# ATXN7L3 – Ataxin-7-like protein 3 in Homo sapiens

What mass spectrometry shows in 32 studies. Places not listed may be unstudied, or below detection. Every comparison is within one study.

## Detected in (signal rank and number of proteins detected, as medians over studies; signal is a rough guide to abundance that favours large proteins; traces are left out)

BT-20 cells: no. 1900 of 4000 (1 study)
HCC1937 cells: no. 2000 of 4100 (1 study)
foreskin fibroblasts: no. 3600 of 9000 (1 study)
OVCAR-3 cells: no. 3400 of 7300 (1 study)
PEO1 cells: no. 3200 of 6300 (1 study)
embryonic stem cells: no. 4000 of 9300 (2 studies, 3900 to 4100)
hESC-derived organoids: no. 3600 of 7200 (1 study)
embryoid bodies: no. 4100 of 9000 (1 study)
iPSC-derived neurons: no. 4300 of 7400 (2 studies, 3800 to 4800)
T-REx-293 cells: no. 4800 of 8900 (1 study)
OV231 cells: no. 4400 of 7200 (1 study)
OV81.2 cells: no. 4700 of 7200 (1 study)
SW620 cells: no. 5100 of 7900 (1 study)
induced pluripotent stem cells: no. 5100 of 7900 (2 studies, 4900 to 5300)
SW480 cells: no. 5400 of 8200 (2 studies, 5000 to 5900)
HEK293 cells: no. 7100 of 11000 (1 study)
SK-MEL-28 cells: no. 7100 of 11000 (1 study)
HCT116 cells: no. 7200 of 11000 (1 study)

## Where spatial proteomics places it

nucleus: NCI-H1568 cells, NCI-H1975 cells, NCI-H2009 cells, NCI-H727 cells, HEK293 cells, iNeurons
high-density nucleosol, including ribosome: HCC827 cells, MCF7 cells, NCI-H322 cells, U251 cells

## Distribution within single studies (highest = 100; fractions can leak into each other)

HCC1599 cells 100, SUM185PE cells 69, HCC1937 cells 61, MDA-MB-231 cells 58, down to BT-549 cells 44

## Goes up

passage 0 vs day 17 of differentiation — human induced pluripotent stem cells differentiated into keratinocytes in culture — 1.9x (n=5)
large cell neuroendocrine carcinoma vs adenocarcinoma — early-stage non-small cell lung cancer tumours — 1.4x (n=10)
tamoxifen-resistant (TAMR) vs parental, both serum-starved and unstimulated — human MCF7 breast cancer cells — 1.6x (n=3)
ATG9A knockout vs sgGAL4 control — human OVCAR-8 ovarian cancer cells — 2.3x (n=3)

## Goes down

osteogenic induction for 14 days vs growth medium (day 0), mock control cells — human ASC/TERT1 adipose-derived mesenchymal stem cells carrying an empty vector — 2.5x (n=3)
day 10 vs day 0 of neuronal differentiation — H9 human embryonic stem cells differentiating into induced neurons by NGN2 induction — 1.4x (n=2)
day 17 of differentiation vs day 0 — human induced pluripotent stem cells differentiated into keratinocytes in culture — 2x (n=5)
day 10 of neuronal differentiation vs undifferentiated iPSCs — human KOLF2.1J iPSCs differentiated into neurons in culture — 1.7x (n=5)
day 14 of neuronal differentiation vs undifferentiated iPSCs — human KOLF2.1J iPSCs differentiated into neurons in culture — 2.2x (n=5)
day 21 of neuronal differentiation vs undifferentiated iPSCs — human KOLF2.1J iPSCs differentiated into neurons in culture — 2.2x (n=5)
day 28 of neuronal differentiation vs undifferentiated iPSCs — human KOLF2.1J iPSCs differentiated into neurons in culture — 2.2x (n=5)
compound T (48 h) vs DMSO — human NCI-H660 cells — 1.7x (n=3)
differentiation for 10 days vs undifferentiated, wild type — human SH-SY5Y neuroblastoma cells — 1.6x (n=3)

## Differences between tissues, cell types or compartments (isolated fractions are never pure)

nucleus vs cytosol, resting cells — Homo sapiens CD4+ T cells — 3.3x higher (n=3)
foreskin fibroblasts vs H9 embryonic stem cells — Homo sapiens — 1.3x higher (n=3)

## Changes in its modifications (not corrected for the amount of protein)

S131 phosphorylation (Q14CW9): MRTX1257 (24 h) vs DMSO — human MIA PaCa-2 pancreatic cancer cells — 1.4x higher (n=4)
S131 phosphorylation (Q14CW9): kinase-dead DYRK1A(K188R)-SFB vs wild-type DYRK1A-SFB overexpression — human RPE-1 retinal pigment epithelial cells — 1.4x higher (n=4)
S131 phosphorylation (Q14CW9): MRTX1257 (72 h) vs DMSO — human SW837 colorectal cancer cells — 1.6x lower (n=4)
S281 phosphorylation (Q14CW9): USP7 inhibitor (2 h) vs untreated — human retinal pigment epithelial cells — 1.4x lower (n=3)
S281 phosphorylation (Q14CW9): USP7 inhibitor (4 h) vs untreated — human retinal pigment epithelial cells — 1.8x lower (n=2)
S281 phosphorylation (Q14CW9): okadaic acid vs untreated — human retinal pigment epithelial cells — 2.3x lower (n=3)
S281 phosphorylation (Q14CW9): LB-100 (4 µM, 12 h) vs untreated — human SW-480 colorectal adenocarcinoma cells — 1.7x lower (n=4)
S302 phosphorylation (Q14CW9): 30 min anti-IgM stimulation vs unstimulated, both with DMSO solvent — human BL-2 Burkitt lymphoma cells — 1.8x lower (n=2)
T339 phosphorylation (Q14CW9): 10% serum (10 min) vs untreated — human ML-1 cells — 6.1x higher (n=4)